Proteins of the adult mouse cerebellum in Cre-negative Ankfy1-floxed control mice (1 to 320 of 7061)

Whole cerebella were taken from six-month-old male mice carrying floxed Ankfy1 alleles but no Cre recombinase. These mice served as littermate controls for a knockout in which Ankfy1 is deleted only in Purkinje cells by Cre driven from the Pcp2 promoter. ANKFY1 is an endosomal protein with ankyrin repeats and a phosphoinositide-binding FYVE domain, and its loss causes progressive spastic ataxia with Purkinje cell loss in mice. The animals were perfused with saline before dissection, which clears most blood from the tissue.

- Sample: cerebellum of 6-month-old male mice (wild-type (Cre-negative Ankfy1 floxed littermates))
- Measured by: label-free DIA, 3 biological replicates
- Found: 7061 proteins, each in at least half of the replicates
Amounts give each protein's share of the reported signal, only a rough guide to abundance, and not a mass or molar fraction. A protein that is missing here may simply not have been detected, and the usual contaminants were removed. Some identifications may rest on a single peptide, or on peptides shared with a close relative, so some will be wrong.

Histone H4 (H4c1) [P62806]: 3.6%; Glyceraldehyde-3-phosphate dehydrogenase (Gapdh) [P16858]: 2.9%; Histone H2AX (H2ax) [P27661]: 2.8%; Myelin proteolipid protein (Plp1) [P60202]: 2.7%; Myelin basic protein (Mbp) [P04370]: 2.5%; Sodium/potassium-transporting ATPase subunit alpha-1 (Atp1a1) [Q8VDN2]: 1.9%; Creatine kinase B-type (Ckb) [Q04447]: 1.6%; Actin, cytoplasmic 1 (Actb) [P60710]: 1.3%; Histone H1.4 (H1-4) [P43274]: 1.2%; Sodium/potassium-transporting ATPase subunit alpha-3 (Atp1a3) [Q6PIC6]: 1.2%; 14-3-3 protein epsilon (Ywhae) [P62259]: 1.2%; Tubulin alpha-4A chain (Tuba4a) [P68368]: 1.1%; Tubulin beta-3 chain (Tubb3) [Q9ERD7]: 1.1%; Histone H1.2 (H1-2) [P15864]: 0.9%; Calbindin (Calb1) [P12658]: 0.9%; ATP synthase F(1) complex subunit alpha, mitochondrial (Atp5f1a) [Q03265]: 0.67%; ATP synthase F(1) complex catalytic subunit beta, mitochondrial (Atp5f1b) [P56480]: 0.66%; Malate dehydrogenase, mitochondrial (Mdh2) [P08249]: 0.61%; Peptidyl-prolyl cis-trans isomerase A (Ppia) [P17742]: 0.6%; Dihydropyrimidinase-related protein 2 (Dpysl2) [O08553]: 0.57%; Malate dehydrogenase, cytoplasmic (Mdh1) [P14152]: 0.53%; Tubulin beta-4A chain (Tubb4a) [Q9D6F9]: 0.53%; Tubulin alpha-1A chain (Tuba1a) [P68369]: 0.5%; 2',3'-cyclic-nucleotide 3'-phosphodiesterase (Cnp) [P16330]: 0.47%; ADP/ATP translocase 2 (Slc25a5) [P51881]: 0.47%; Histone H2B type 1-F/J/L (H2bc7) [P10853]: 0.46%; Ras-related protein Rab-14 (Rab14) [Q91V41]: 0.45%; Sodium/potassium-transporting ATPase subunit beta-1 (Atp1b1) [P14094]: 0.44%; Peroxiredoxin-5, mitochondrial (Prdx5) [P99029]: 0.41%.
Heat shock cognate 71 kDa protein (Hspa8) [P63017]: 0.41%; Pyruvate kinase PKM (Pkm) [P52480]: 0.4%; Polyubiquitin-B (Ubb) [P0CG49]: 0.39%; Sodium/potassium-transporting ATPase subunit alpha-2 (Atp1a2) [Q6PIE5]: 0.39%; Tubulin beta-4B chain (Tubb4b) [P68372]: 0.39%; Syntaxin-binding protein 1 (Stxbp1) [O08599]: 0.38%; 14-3-3 protein zeta/delta (Ywhaz) [P63101]: 0.38%; Fructose-bisphosphate aldolase C (Aldoc) [P05063]: 0.36%; Guanine nucleotide-binding protein G(o) subunit alpha (Gnao1) [P18872]: 0.36%; ADP/ATP translocase 1 (Slc25a4) [P48962]: 0.35%; Histone H1.5 (H1-5) [P43276]: 0.34%; Calmodulin regulator protein PCP4 (Pcp4) [P63054]: 0.33%; Cytochrome c oxidase subunit 4 isoform 1, mitochondrial (Cox4i1) [P19783]: 0.32%; Fructose-bisphosphate aldolase A (Aldoa) [P05064]: 0.3%; Alpha-enolase (Eno1) [P17182]: 0.3%; L-lactate dehydrogenase B chain (Ldhb) [P16125]: 0.3%; Clathrin heavy chain 1 (Cltc) [Q68FD5]: 0.3%; Neurofilament medium polypeptide (Nefm) [P08553]: 0.28%; Neuroplastin (Nptn) [P97300]: 0.26%; Heat shock protein HSP 90-beta (Hsp90ab1) [P11499]: 0.26%; Beta-synuclein (Sncb) [Q91ZZ3]: 0.26%; Calmodulin-1 (Calm1) [P0DP26]: 0.26%; Guanine nucleotide-binding protein G(I)/G(S)/G(T) subunit beta-2 (Gnb2) [P62880]: 0.25%; Neurofilament light polypeptide (Nefl) [P08551]: 0.25%; Aconitate hydratase, mitochondrial (Aco2) [Q99KI0]: 0.25%; ATP synthase F(1) complex subunit delta, mitochondrial (Atp5f1d) [Q9D3D9]: 0.25%; Triosephosphate isomerase (Tpi1) [P17751]: 0.24%; Cytochrome c oxidase subunit 5B, mitochondrial (Cox5b) [P19536]: 0.24%; Cofilin-1 (Cfl1) [P18760]: 0.24%.
Synaptosomal-associated protein 25 (Snap25) [P60879]: 0.23%; Leucine-rich single-pass membrane protein 1 (Lsmem1) [Q3UQS2]: 0.23%; 14-3-3 protein gamma (Ywhag) [P61982]: 0.23%; Non-selective voltage-gated ion channel VDAC1 (Vdac1) [Q60932]: 0.22%; Histone H1.0 (H1-0) [P10922]: 0.22%; Tubulin beta-2B chain (Tubb2b) [Q9CWF2]: 0.22%; Visinin-like protein 1 (Vsnl1) [P62761]: 0.21%; Non-selective voltage-gated ion channel VDAC2 (Vdac2) [Q60930]: 0.21%; Synaptophysin (Syp) [Q62277]: 0.21%; ATP synthase F(1) complex subunit gamma, mitochondrial (Atp5f1c) [Q91VR2]: 0.21%; Cell cycle exit and neuronal differentiation protein 1 (Cend1) [Q9JKC6]: 0.2%; Sodium/potassium-transporting ATPase subunit beta-2 (Atp1b2) [P14231]: 0.2%; Peroxiredoxin-6 (Prdx6) [O08709]: 0.2%; Aspartate aminotransferase, mitochondrial (Got2) [P05202]: 0.2%; Heat shock protein HSP 90-alpha (Hsp90aa1) [P07901]: 0.2%; Calretinin (Calb2) [Q08331]: 0.2%; Dynamin-1 (Dnm1) [P39053]: 0.2%; Citrate synthase, mitochondrial (Cs) [Q9CZU6]: 0.19%; Excitatory amino acid transporter 4 (Slc1a6) [O35544]: 0.19%; 14-3-3 protein theta (Ywhaq) [P68254]: 0.19%; Neuronal membrane glycoprotein M6-a (Gpm6a) [P35802]: 0.19%; Glutamine synthetase (Glul) [P15105]: 0.19%; Cytochrome c oxidase subunit 2 (Mtco2) [P00405]: 0.19%; Glutathione S-transferase Mu 1 (Gstm1) [P10649]: 0.19%; Gamma-enolase (Eno2) [P17183]: 0.19%; ATP synthase peripheral stalk subunit OSCP, mitochondrial (Atp5po) [Q9DB20]: 0.18%; ATP synthase F(0) complex subunit f, mitochondrial (Atp5mf) [P56135]: 0.18%; Ras-related protein Rab-10 (Rab10) [P61027]: 0.18%; Solute carrier family 25 member 3 (Slc25a3) [Q8VEM8]: 0.18%.
Ras-related protein Rab-3A (Rab3a) [P63011]: 0.18%; Alpha-synuclein (Snca) [O55042]: 0.18%; Ras-related protein Rab-3C (Rab3c) [P62823]: 0.17%; Elongation factor 1-alpha 2 (Eef1a2) [P62631]: 0.17%; ATP synthase peripheral stalk subunit d, mitochondrial (Atp5pd) [Q9DCX2]: 0.17%; Heterogeneous nuclear ribonucleoproteins A2/B1 (Hnrnpa2b1) [O88569]: 0.17%; Cytosolic acyl coenzyme A thioester hydrolase (Acot7) [Q91V12]: 0.17%; Tubulin beta-2A chain (Tubb2a) [Q7TMM9]: 0.17%; ADP-ribosylation factor 1 (Arf1) [P84078]: 0.17%; ADP-ribosylation factor 5 (Arf5) [P84084]: 0.17%; Cytochrome c oxidase subunit NDUFA4 (Ndufa4) [Q62425]: 0.17%; Isocitrate dehydrogenase [NAD] subunit alpha, mitochondrial (Idh3a) [Q9D6R2]: 0.17%; Acyl-CoA-binding protein (Dbi) [P31786]: 0.17%; Phosphatidylethanolamine-binding protein 1 (Pebp1) [P70296]: 0.17%; NADH dehydrogenase [ubiquinone] 1 alpha subcomplex subunit 13 (Ndufa13) [Q9ERS2]: 0.17%; Rab GDP dissociation inhibitor alpha (Gdi1) [P50396]: 0.16%; Phosphoglycerate kinase 1 (Pgk1) [P09411]: 0.16%; Creatine kinase U-type, mitochondrial (Ckmt1) [P30275]: 0.16%; Heterogeneous nuclear ribonucleoprotein U (Hnrnpu) [Q8VEK3]: 0.16%; Spectrin alpha chain, non-erythrocytic 1 (Sptan1) [P16546]: 0.15%; Profilin-2 (Pfn2) [Q9JJV2]: 0.15%; Complexin-1 (Cplx1) [P63040]: 0.15%; Synapsin-1 (Syn1) [O88935]: 0.15%; Endophilin-A1 (Sh3gl2) [Q62420]: 0.15%; Tubulin beta-5 chain (Tubb5) [P99024]: 0.15%; Cytochrome c oxidase subunit 6B1 (Cox6b1) [P56391]: 0.14%; Parathymosin (Ptms) [Q9D0J8]: 0.14%; Synaptotagmin-2 (Syt2) [P46097]: 0.14%; Vimentin (Vim) [P20152]: 0.14%.
Myristoylated alanine-rich C-kinase substrate (Marcks) [P26645]: 0.14%; Plasma membrane calcium-transporting ATPase 2 (Atp2b2) [Q9R0K7]: 0.14%; Protein NDRG2 (Ndrg2) [Q9QYG0]: 0.14%; Syntaxin-1B (Stx1b) [P61264]: 0.13%; Heterogeneous nuclear ribonucleoprotein A3 (Hnrnpa3) [Q8BG05]: 0.13%; Glucose-6-phosphate isomerase (Gpi) [P06745]: 0.13%; Neurofilament heavy polypeptide (Nefh) [P19246]: 0.13%; Alpha-internexin (Ina) [P46660]: 0.13%; Hexokinase-1 (Hk1) [P17710]: 0.13%; Pyruvate dehydrogenase E1 component subunit alpha, somatic form, mitochondrial (Pdha1) [P35486]: 0.13%; 10 kDa heat shock protein, mitochondrial (Hspe1) [Q64433]: 0.13%; Glutamate dehydrogenase 1, mitochondrial (Glud1) [P26443]: 0.12%; Peptidyl-prolyl cis-trans isomerase FKBP1A (Fkbp1a) [P26883]: 0.12%; Protein phosphatase 3 catalytic subunit alpha (Ppp3ca) [P63328]: 0.12%; Cytochrome c oxidase subunit 7C, mitochondrial (Cox7c) [P17665]: 0.12%; Cytochrome c oxidase subunit 7A2, mitochondrial (Cox7a2) [P48771]: 0.12%; ATP synthase peripheral stalk subunit b, mitochondrial (Atp5pb) [Q9CQQ7]: 0.12%; Tyrosine-protein phosphatase non-receptor type substrate 1 (Sirpa) [P97797]: 0.12%; Aspartate aminotransferase, cytoplasmic (Got1) [P05201]: 0.12%; V-type proton ATPase subunit B, brain isoform (Atp6v1b2) [P62814]: 0.11%; Serine/arginine-rich splicing factor 3 (Srsf3) [P84104]: 0.11%; Electrogenic sodium bicarbonate cotransporter 1 (Slc4a4) [O88343]: 0.11%; Hippocalcin-like protein 1 (Hpcal1) [P62748]: 0.11%; Elongation factor 1-alpha 1 (Eef1a1) [P10126]: 0.11%; Carbonic anhydrase 2 (Ca2) [P00920]: 0.11%; Superoxide dismutase [Cu-Zn] (Sod1) [P08228]: 0.11%; Carbonic anhydrase-related protein (Ca8) [P28651]: 0.11%; Phosphoglycerate mutase 1 (Pgam1) [Q9DBJ1]: 0.11%; Dynamin-3 (Dnm3) [Q8BZ98]: 0.11%.
Cytochrome b-c1 complex subunit 2, mitochondrial (Uqcrc2) [Q9DB77]: 0.11%; 14-3-3 protein beta/alpha (Ywhab) [Q9CQV8]: 0.11%; Nucleoside diphosphate kinase A (Nme1) [P15532]: 0.11%; 2-iminobutanoate/2-iminopropanoate deaminase (Rida) [P52760]: 0.11%; Cytochrome c, somatic (Cycs) [P62897]: 0.11%; ATP synthase peripheral stalk subunit F6, mitochondrial (Atp5pf) [P97450]: 0.1%; Myelin-oligodendrocyte glycoprotein (Mog) [Q61885]: 0.1%; Spectrin beta chain, non-erythrocytic 1 (Sptbn1) [Q62261]: 0.1%; 4-aminobutyrate aminotransferase, mitochondrial (Abat) [P61922]: 0.1%; Thy-1 membrane glycoprotein (Thy1) [P01831]: 0.1%; High mobility group protein B1 (Hmgb1) [P63158]: 0.1%; Septin-7 (Septin7) [O55131]: 0.1%; Proline-rich transmembrane protein 2 (Prrt2) [E9PUL5]: 0.098%; Profilin-1 (Pfn1) [P62962]: 0.097%; Non-histone chromosomal protein HMG-17 (Hmgn2) [P09602]: 0.097%; Cytochrome b-c1 complex subunit 7 (Uqcrb) [Q9D855]: 0.097%; Dihydropyrimidinase-related protein 1 (Crmp1) [P97427]: 0.097%; Neural cell adhesion molecule 1 (Ncam1) [P13595]: 0.097%; Probable ATP-dependent RNA helicase DDX5 (Ddx5) [Q61656]: 0.094%; Cytochrome c oxidase subunit 6C (Cox6c) [Q9CPQ1]: 0.094%; Pyruvate dehydrogenase E1 component subunit beta, mitochondrial (Pdhb) [Q9D051]: 0.094%; V-type proton ATPase subunit d 1 (Atp6v0d1) [P51863]: 0.094%; Sarcoplasmic/endoplasmic reticulum calcium ATPase 2 (Atp2a2) [O55143]: 0.093%; Adenosine 5'-monophosphoramidase HINT1 (Hint1) [P70349]: 0.093%; Cytochrome b-c1 complex subunit 1, mitochondrial (Uqcrc1) [Q9CZ13]: 0.092%; Peroxiredoxin-1 (Prdx1) [P35700]: 0.091%; L-lactate dehydrogenase A chain (Ldha) [P06151]: 0.09%; Synaptogyrin-1 (Syngr1) [O55100]: 0.09%; Solute carrier family 12 member 5 (Slc12a5) [Q91V14]: 0.09%.
Synaptotagmin-1 (Syt1) [P46096]: 0.089%; Vesicle-fusing ATPase (Nsf) [P46460]: 0.089%; GRIP1-associated protein 1 (Gripap1) [Q8VD04]: 0.089%; Tropomyosin alpha-1 chain (Tpm1) [P58771]: 0.088%; Inositol 1,4,5-trisphosphate-gated calcium channel ITPR1 (Itpr1) [P11881]: 0.088%; Peroxiredoxin-2 (Prdx2) [Q61171]: 0.088%; ATP synthase F(0) complex subunit e, mitochondrial (Atp5me) [Q06185]: 0.088%; Cytochrome b-c1 complex subunit Rieske, mitochondrial (Uqcrfs1) [Q9CR68]: 0.087%; 60 kDa heat shock protein, mitochondrial (Hspd1) [P63038]: 0.087%; 14-3-3 protein eta (Ywhah) [P68510]: 0.086%; Methylglutaconyl-CoA hydratase, mitochondrial (Auh) [Q9JLZ3]: 0.086%; GTP-binding nuclear protein Ran (Ran) [P62827]: 0.085%; N(G),N(G)-dimethylarginine dimethylaminohydrolase 1 (Ddah1) [Q9CWS0]: 0.084%; Glycogen phosphorylase, muscle form (Pygm) [Q9WUB3]: 0.084%; CDGSH iron-sulfur domain-containing protein 1 (Cisd1) [Q91WS0]: 0.083%; COMM domain-containing protein 7 (Commd7) [Q8BG94]: 0.083%; V-type proton ATPase catalytic subunit A (Atp6v1a) [P50516]: 0.081%; Serine/threonine-protein phosphatase 2A catalytic subunit beta isoform (Ppp2cb) [P62715]: 0.079%; V-type proton ATPase subunit G 2 (Atp6v1g2) [Q9WTT4]: 0.079%; Adenylate kinase isoenzyme 1 (Ak1) [Q9R0Y5]: 0.079%; Succinate dehydrogenase [ubiquinone] flavoprotein subunit, mitochondrial (Sdha) [Q8K2B3]: 0.077%; Ras-related protein Rap-1A (Rap1a) [P62835]: 0.077%; Fumarate hydratase, mitochondrial (Fh) [P97807]: 0.075%; Protein-L-isoaspartate(D-aspartate) O-methyltransferase (Pcmt1) [P23506]: 0.075%; Contactin-1 (Cntn1) [P12960]: 0.074%; Dihydrolipoyllysine-residue succinyltransferase component of 2-oxoglutarate dehydrogenase complex, mitochondrial (Dlst) [Q9D2G2]: 0.074%; Transaldolase (Taldo1) [Q93092]: 0.074%; Tubulin polymerization-promoting protein (Tppp) [Q7TQD2]: 0.073%; Destrin (Dstn) [Q9R0P5]: 0.072%.
Parvalbumin alpha (Pvalb) [P32848]: 0.072%; AP-2 complex subunit mu (Ap2m1) [P84091]: 0.071%; Mitochondrial 2-oxoglutarate/malate carrier protein (Slc25a11) [Q9CR62]: 0.071%; V-type proton ATPase 116 kDa subunit a 1 (Atp6v0a1) [Q9Z1G4]: 0.071%; Oligodendrocyte-myelin glycoprotein (Omg) [Q63912]: 0.07%; Neurotrimin (Ntm) [Q99PJ0]: 0.07%; ATP-dependent 6-phosphofructokinase, muscle type (Pfkm) [P47857]: 0.069%; Protein disulfide-isomerase A3 (Pdia3) [P27773]: 0.068%; Calreticulin (Calr) [P14211]: 0.067%; Annexin A5 (Anxa5) [P48036]: 0.067%; Phospholemman (Fxyd1) [Q9Z239]: 0.067%; NADH-ubiquinone oxidoreductase 75 kDa subunit, mitochondrial (Ndufs1) [Q91VD9]: 0.067%; Microtubule-associated protein 1A (Map1a) [Q9QYR6]: 0.067%; Succinate--CoA ligase [ADP-forming] subunit beta, mitochondrial (Sucla2) [Q9Z2I9]: 0.066%; Ubiquitin-conjugating enzyme E2 variant 2 (Ube2v2) [Q9D2M8]: 0.066%; Macrophage migration inhibitory factor (Mif) [P34884]: 0.066%; Thioredoxin (Txn) [P10639]: 0.066%; Limbic system-associated membrane protein (Lsamp) [Q8BLK3]: 0.066%; Ubiquitin carboxyl-terminal hydrolase isozyme L1 (Uchl1) [Q9R0P9]: 0.066%; NADH dehydrogenase [ubiquinone] iron-sulfur protein 3, mitochondrial (Ndufs3) [Q9DCT2]: 0.066%; Electron transfer flavoprotein subunit beta (Etfb) [Q9DCW4]: 0.065%; Guanine nucleotide-binding protein G(q) subunit alpha (Gnaq) [P21279]: 0.065%; Ras-related protein Rab-15 (Rab15) [Q8K386]: 0.065%; ATP synthase F(0) complex subunit k, mitochondrial (Atp5mk) [Q78IK2]: 0.065%; Stress-70 protein, mitochondrial (Hspa9) [P38647]: 0.065%; NADH dehydrogenase [ubiquinone] 1 beta subcomplex subunit 8, mitochondrial (Ndufb8) [Q9D6J5]: 0.065%; Brevican core protein (Bcan) [Q61361]: 0.064%; Microtubule-associated protein 6 (Map6) [Q7TSJ2]: 0.064%; Glycerol-3-phosphate dehydrogenase [NAD(+)], cytoplasmic (Gpd1) [P13707]: 0.064%.
Elongation factor Tu, mitochondrial (Tufm) [Q8BFR5]: 0.063%; Glial fibrillary acidic protein (Gfap) [P03995]: 0.062%; Calcineurin subunit B type 1 (Ppp3r1) [Q63810]: 0.062%; Non-selective voltage-gated ion channel VDAC3 (Vdac3) [Q60931]: 0.062%; NADH dehydrogenase [ubiquinone] 1 alpha subcomplex subunit 3 (Ndufa3) [Q9CQ91]: 0.062%; Transgelin-3 (Tagln3) [Q9R1Q8]: 0.062%; Serine/threonine-protein phosphatase 2A 65 kDa regulatory subunit A alpha isoform (Ppp2r1a) [Q76MZ3]: 0.061%; Cell adhesion molecule 4 (Cadm4) [Q8R464]: 0.061%; AP-2 complex subunit beta (Ap2b1) [Q9DBG3]: 0.061%; Myc box-dependent-interacting protein 1 (Bin1) [O08539]: 0.061%; Guanine nucleotide-binding protein G(i) subunit alpha-2 (Gnai2) [P08752]: 0.06%; NADH dehydrogenase [ubiquinone] iron-sulfur protein 2, mitochondrial (Ndufs2) [Q91WD5]: 0.06%; Glycogen phosphorylase, brain form (Pygb) [Q8CI94]: 0.06%; Heterogeneous nuclear ribonucleoprotein K (Hnrnpk) [P61979]: 0.06%; Electrogenic aspartate/glutamate antiporter SLC25A12, mitochondrial (Slc25a12) [Q8BH59]: 0.059%; Cell adhesion molecule 3 (Cadm3) [Q99N28]: 0.059%; ATP synthase F(0) complex subunit j, mitochondrial (Atp5mj) [P56379]: 0.059%; Ras-related protein Rab-11B (Rab11b) [P46638]: 0.059%; Peroxiredoxin-4 (Prdx4) [O08807]: 0.059%; Succinate--CoA ligase [ADP/GDP-forming] subunit alpha, mitochondrial (Suclg1) [Q9WUM5]: 0.058%; Succinyl-CoA:3-ketoacid coenzyme A transferase 1, mitochondrial (Oxct1) [Q9D0K2]: 0.058%; Myelin-associated glycoprotein (Mag) [P20917]: 0.057%; Cytochrome b-c1 complex subunit 8 (Uqcrq) [Q9CQ69]: 0.056%; Protein S100-B (S100b) [P50114]: 0.056%; Rho GDP-dissociation inhibitor 1 (Arhgdia) [Q99PT1]: 0.056%; NADH dehydrogenase [ubiquinone] 1 beta subcomplex subunit 3 (Ndufb3) [Q9CQZ6]: 0.056%; NADH dehydrogenase [ubiquinone] iron-sulfur protein 8, mitochondrial (Ndufs8) [Q8K3J1]: 0.055%; NADH dehydrogenase [ubiquinone] 1 beta subcomplex subunit 2, mitochondrial (Ndufb2) [Q9CPU2]: 0.055%; Thioredoxin-dependent peroxide reductase, mitochondrial (Prdx3) [P20108]: 0.055%.
Immunoglobulin superfamily member 8 (Igsf8) [Q8R366]: 0.055%; Guanine nucleotide-binding protein G(I)/G(S)/G(T) subunit beta-1 (Gnb1) [P62874]: 0.055%; 2-oxoglutarate dehydrogenase complex component E1 (Ogdh) [Q60597]: 0.055%; WD repeat-containing protein 1 (Wdr1) [O88342]: 0.055%; Amphiphysin (Amph) [Q7TQF7]: 0.055%; Actin-related protein 2/3 complex subunit 5-like protein (Arpc5l) [Q9D898]: 0.055%; Actin-related protein 2/3 complex subunit 4 (Arpc4) [P59999]: 0.055%; Heterogeneous nuclear ribonucleoprotein H (Hnrnph1) [O35737]: 0.054%; Succinate dehydrogenase [ubiquinone] iron-sulfur subunit, mitochondrial (Sdhb) [Q9CQA3]: 0.054%; NADH dehydrogenase [ubiquinone] 1 beta subcomplex subunit 11, mitochondrial (Ndufb11) [O09111]: 0.054%; Mitochondrial glutamate carrier 1 (Slc25a22) [Q9D6M3]: 0.054%; Receptor-type tyrosine-protein phosphatase zeta (Ptprz1) [B9EKR1]: 0.054%; NAD-dependent protein deacetylase sirtuin-2 (Sirt2) [Q8VDQ8]: 0.054%; Clathrin light chain B (Cltb) [Q6IRU5]: 0.054%; Glutathione S-transferase A4 (Gsta4) [P24472]: 0.054%; Phytanoyl-CoA hydroxylase-interacting protein (Phyhip) [Q8K0S0]: 0.053%; Ras-related protein Rab-1A (Rab1a) [P62821]: 0.053%; Reticulon-3 (Rtn3) [Q9ES97]: 0.053%; Mitochondrial glutamate carrier 2 (Slc25a18) [Q9DB41]: 0.053%; Endoplasmin (Hsp90b1) [P08113]: 0.053%; Glutamate receptor 3 (Gria3) [Q9Z2W9]: 0.053%; Histone-lysine N-methyltransferase 2A (Kmt2a) [P55200]: 0.053%; Ras-related protein Rab-5A (Rab5a) [Q9CQD1]: 0.053%; Dihydropteridine reductase (Qdpr) [Q8BVI4]: 0.053%; NADH dehydrogenase [ubiquinone] 1 alpha subcomplex subunit 9, mitochondrial (Ndufa9) [Q9DC69]: 0.052%; Ubiquitin-like modifier-activating enzyme 1 (Uba1) [Q02053]: 0.052%; NADH dehydrogenase [ubiquinone] 1 alpha subcomplex subunit 10, mitochondrial (Ndufa10) [Q99LC3]: 0.052%; Histone H2A.Z (H2az1) [P0C0S6]: 0.052%; NADH dehydrogenase [ubiquinone] 1 alpha subcomplex subunit 7 (Ndufa7) [Q9Z1P6]: 0.052%.
Heat shock 70 kDa protein 4 (Hspa4) [Q61316]: 0.052%; Transcriptional activator protein Pur-alpha (Pura) [P42669]: 0.051%; NADH dehydrogenase [ubiquinone] flavoprotein 2, mitochondrial (Ndufv2) [Q9D6J6]: 0.051%; Homer protein homolog 3 (Homer3) [Q99JP6]: 0.051%; Septin-4 (Septin4) [P28661]: 0.051%; S-adenosylhomocysteine hydrolase-like protein 1 (Ahcyl1) [Q80SW1]: 0.051%; Neuronal membrane glycoprotein M6-b (Gpm6b) [P35803]: 0.05%; Sideroflexin-3 (Sfxn3) [Q91V61]: 0.05%; NADH dehydrogenase [ubiquinone] 1 alpha subcomplex subunit 2 (Ndufa2) [Q9CQ75]: 0.05%; Lactoylglutathione lyase (Glo1) [Q9CPU0]: 0.05%; Superoxide dismutase [Mn], mitochondrial (Sod2) [P09671]: 0.05%; AP-2 complex subunit sigma (Ap2s1) [P62743]: 0.049%; Reticulon-1 (Rtn1) [Q8K0T0]: 0.049%; Transmembrane protein 65 (Tmem65) [Q4VAE3]: 0.048%; Microtubule-associated protein tau (Mapt) [P10637]: 0.048%; Core histone macro-H2A.1 (Macroh2a1) [Q9QZQ8]: 0.048%; Protein NipSnap homolog 2 (Nipsnap2) [O55126]: 0.048%; Sideroflexin-5 (Sfxn5) [Q925N0]: 0.048%; Protein kinase C and casein kinase substrate in neurons protein 1 (Pacsin1) [Q61644]: 0.048%; Isoaspartyl peptidase/L-asparaginase (Asrgl1) [Q8C0M9]: 0.048%; Vesicular glutamate transporter 1 (Slc17a7) [Q3TXX4]: 0.048%; Protein kinase C gamma type (Prkcg) [P63318]: 0.048%; Plasma membrane calcium-transporting ATPase 4 (Atp2b4) [Q6Q477]: 0.048%; Ankyrin-2 (Ank2) [Q8C8R3]: 0.048%; MICOS complex subunit Mic26 (Apoo) [Q9DCZ4]: 0.047%; Prelamin-A/C (Lmna) [P48678]: 0.047%; Synaptic vesicle glycoprotein 2B (Sv2b) [Q8BG39]: 0.047%; NADH dehydrogenase [ubiquinone] iron-sulfur protein 7, mitochondrial (Ndufs7) [Q9DC70]: 0.047%; Gap junction alpha-1 protein (Gja1) [P23242]: 0.046%.
Small ribosomal subunit protein eS25 (Rps25) [P62852]: 0.046%.

Myelin proteins PLP1 and MBP rank near the top, as expected for white-matter-rich cerebellum, with CNP lower. Purkinje cell markers are prominent: calbindin, PCP4 and aldolase C (zebrin II), along with the neuron-specific Na+/K+-ATPase alpha-3 subunit. Histones also rank high. Values are shares of total signal, not absolute amounts.